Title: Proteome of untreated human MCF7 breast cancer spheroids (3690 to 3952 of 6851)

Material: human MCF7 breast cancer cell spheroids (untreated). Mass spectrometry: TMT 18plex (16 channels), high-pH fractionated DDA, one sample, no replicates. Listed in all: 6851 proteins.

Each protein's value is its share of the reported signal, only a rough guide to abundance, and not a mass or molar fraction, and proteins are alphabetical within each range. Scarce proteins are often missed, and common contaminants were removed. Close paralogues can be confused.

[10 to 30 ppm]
* AARSD1 [Q9BTE6]
* AASDHPPT [Q9NRN7]
* ABCB7 [O75027]
* ADAM15 [Q13444]
* ADD3 [Q9UEY8]
* AGFG2 [O95081]
* ALG5 [Q9Y673]
* ALG6 [Q9Y672]
* ANKRD52 [Q8NB46]
* ARAP1 [Q96P48]
* ARHGAP10 [A1A4S6]
* ARL1 [P40616]
* ARMC8 [Q8IUR7]
* ASAP2 [O43150]
* ATG5 [Q9H1Y0]
* ATL1 [Q8WXF7]
* ATPAF2 [Q8N5M1]
* AURKB [Q96GD4]
* BABAM1 [Q9NWV8]
* BABAM2 [Q9NXR7]
* BCL2L13 [Q9BXK5]
* BDH2 [Q9BUT1]
* BIN3 [Q9NQY0]
* BNIP3L [O60238]
* BOLA3 [Q53S33]
* C1GALT1C1 [Q96EU7]
* C2CD5 [Q86YS7]
* C2orf76 [Q3KRA6]
* CAMK2G [Q13555]
* CAMSAP1 [Q5T5Y3]
* CAMSAP3 [Q9P1Y5]
* CARD19 [Q96LW7]
* CCNT1 [O60563]
* CD59 [P13987]
* CDK12 [Q9NYV4]
* CENPB [P07199]
* CENPE [Q02224]
* CHAMP1 [Q96JM3]
* CHUK [O15111]
* CKS2 [P33552]
* CLN5 [O75503]
* CMSS1 [Q9BQ75]
* CNN2 [Q99439]
* CNOT10 [Q9H9A5]
* COIL [P38432]
* COL6A1 [P12109]
* COQ5 [Q5HYK3]
* COQ7 [Q99807]
* CRYZL1 [O95825]
* CSNK1E [P49674]
* CTBP1 [Q13363]
* CTDP1 [Q9Y5B0]
* CWC15 [Q9P013]
* CYC1 [P08574]
* D2HGDH [Q8N465]
* DAXX [Q9UER7]
* DAZAP1 [Q96EP5]
* DCAF13 [Q9NV06]
* DCTD [P32321]
* DDX31 [Q9H8H2]
* DDX39A [O00148]
* DDX49 [Q9Y6V7]
* DGKZ [Q13574]
* DHPS [P49366]
* DIAPH2 [O60879]
* DIS3L2 [Q8IYB7]
* DLG3 [Q92796]
* DNM1 [Q05193]
* DPF2 [Q92785]
* DPH1 [Q9BZG8]
* DVL3 [Q92997]
* EIF1AD [Q8N9N8]
* EIF2AK4 [Q9P2K8]
* EMC3 [Q9P0I2]
* EMC4 [Q5J8M3]
* EP400 [Q96L91]
* EPHX2 [P34913]
* ERG28 [Q9UKR5]
* ERLEC1 [Q96DZ1]
* EXOSC8 [Q96B26]
* FAAH [O00519]
* FADS1 [O60427]
* FAM107B [Q9H098]
* FAM20B [O75063]
* FAM234A [Q9H0X4]
* FASTKD5 [Q7L8L6]
* FBXL18 [Q96ME1]
* FIBP [O43427]
* FNTA [P49354]
* FSD1 [Q9BTV5]
* GALNT4 [Q8N4A0]
* GDAP1 [Q8TB36]
* GLCE [O94923]
* GNAI3 [P08754]
* GOSR1 [O95249]
* GPATCH4 [Q5T3I0]
* GPSM1 [Q86YR5]
* GTF2B [Q00403]
* GTPBP1 [O00178]
* HABP4 [Q5JVS0]
* HMGN5 [P82970]
* HNMT [P50135]
* HPS3 [Q969F9]
* IFIT3 [O14879]
* IQSEC2 [Q5JU85]
* IRAK4 [Q9NWZ3]
* ISCA1 [Q9BUE6]
* ITCH [Q96J02]
* JMY [Q8N9B5]
* KCTD1 [Q719H9]
* KIF22 [Q14807]
* KIF3A [Q9Y496]
* KIFC1 [Q9BW19]
* KIN [O60870]
* KLHDC4 [Q8TBB5]
* LAMTOR1 [Q6IAA8]
* LDHD [Q86WU2]
* LPCAT3 [Q6P1A2]
* MAN2C1 [Q9NTJ4]
* MAPK9 [P45984]
* MED18 [Q9BUE0]
* METTL14 [Q9HCE5]
* MIB1 [Q86YT6]
* MICAL1 [Q8TDZ2]
* MICALL1 [Q8N3F8]
* MISP3 [Q96FF7]
* MOCS2 [O96007]
* MRPL53 [Q96EL3]
* MRPS16 [Q9Y3D3]
* MRPS21 [P82921]
* MRPS30 [Q9NP92]
* MSRA [Q9UJ68]
* MTM1 [Q13496]
* NAA20 [P61599]
* NAXD [Q8IW45]
* NCAPD3 [P42695]
* NCBP2AS2 [Q69YL0]
* NDRG2 [Q9UN36]
* NDUFA13 [Q9P0J0]
* NDUFAF3 [Q9BU61]
* NDUFB4 [O95168]
* NDUFS4 [O43181]
* NECTIN1 [Q15223]
* NEDD4 [P46934]
* NFIC [P08651]
* NISCH [Q9Y2I1]
* NMNAT1 [Q9HAN9]
* NRCAM [Q92823]
* NRDE2 [Q9H7Z3]
* NSMCE2 [Q96MF7]
* NUDT12 [Q9BQG2]
* NUDT15 [Q9NV35]
* NUDT16 [Q96DE0]
* NUDT2 [P50583]
* OASL [Q15646]
* ORC4 [O43929]
* PAAF1 [Q9BRP4]
* PARP9 [Q8IXQ6]
* PARS2 [Q7L3T8]
* PCBD2 [Q9H0N5]
* PCDHB2 [Q9Y5E7]
* PDZD11 [Q5EBL8]
* PET100 [P0DJ07]
* PFDN5 [Q99471]
* PNPLA8 [Q9NP80]
* POLD2 [P49005]
* POLD3 [Q15054]
* PPIL2 [Q13356]
* PPP2CA [P67775]
* PPP3R1 [P63098]
* PRKAB2 [O43741]
* PRMT7 [Q9NVM4]
* PRSS8 [Q16651]
* PRUNE1 [Q86TP1]
* PSEN1 [P49768]
* PTBP2 [Q9UKA9]
* QDPR [P09417]
* RAB24 [Q969Q5]
* RAB5A [P20339]
* RAD1 [O60671]
* RBM15B [Q8NDT2]
* RBMS1 [P29558]
* RECQL5 [O94762]
* RHOG [P84095]
* RIMOC1 [A6NDU8]
* RIOK3 [O14730]
* RNASEL [Q05823]
* RNF14 [Q9UBS8]
* RPP30 [P78346]
* RTCA [O00442]
* RTL8C [A6ZKI3]
* RXRA [P19793]
* SCFD2 [Q8WU76]
* SCRN3 [Q0VDG4]
* SDCBP [O00560]
* SETD2 [Q9BYW2]
* SHOC2 [Q9UQ13]
* SHPK [Q9UHJ6]
* SIN3B [O75182]
* SLAIN2 [Q9P270]
* SLC4A2 [P04920]
* SLC6A14 [Q9UN76]
* SLC9A7 [Q96T83]
* SMARCA2 [P51531]
* SMARCD1 [Q96GM5]
* SMN1 [Q16637]
* SNAP23 [O00161]
* SORL1 [Q92673]
* SP100 [P23497]
* SRCAP [Q6ZRS2]
* STEAP3 [Q658P3]
* STK25 [O00506]
* STK26 [Q9P289]
* STRN4 [Q9NRL3]
* STX8 [Q9UNK0]
* SUN2 [Q9UH99]
* SUPV3L1 [Q8IYB8]
* SYTL1 [Q8IYJ3]
* SYTL4 [Q96C24]
* TACC2 [O95359]
* TACC3 [Q9Y6A5]
* TAF6 [P49848]
* TBC1D2 [Q9BYX2]
* TERF2 [Q15554]
* TERF2IP [Q9NYB0]
* TGFBRAP1 [Q8WUH2]
* TMEM11 [P17152]
* TMEM164 [Q5U3C3]
* TMEM209 [Q96SK2]
* TMEM41A [Q96HV5]
* TOMM20 [Q15388]
* TOP3A [Q13472]
* TP53RK [Q96S44]
* TPRKB [Q9Y3C4]
* TRAM1 [Q15629]
* TRAPPC11 [Q7Z392]
* TRAPPC9 [Q96Q05]
* TRIM3 [O75382]
* TRIP4 [Q15650]
* TRIQK [Q629K1]
* TRMT1L [Q7Z2T5]
* TRPT1 [Q86TN4]
* TSC1 [Q92574]
* TSPYL1 [Q9H0U9]
* TXN2 [Q99757]
* TYW1 [Q9NV66]
* UBAP2 [Q5T6F2]
* UBQLN2 [Q9UHD9]
* UNC13B [O14795]
* UQCC1 [Q9NVA1]
* URB2 [Q14146]
* USP19 [O94966]
* VEZT [Q9HBM0]
* VKORC1L1 [Q8N0U8]
* VMA12 [Q8N511]
* WWP2 [O00308]
* YAP1 [P46937]
* YBX2 [Q9Y2T7]
* ZC3HAV1L [Q96H79]
* ZFP91 [Q96JP5]
* ZFYVE1 [Q9HBF4]
* ZHX2 [Q9Y6X8]
* ZNF316 [A6NFI3]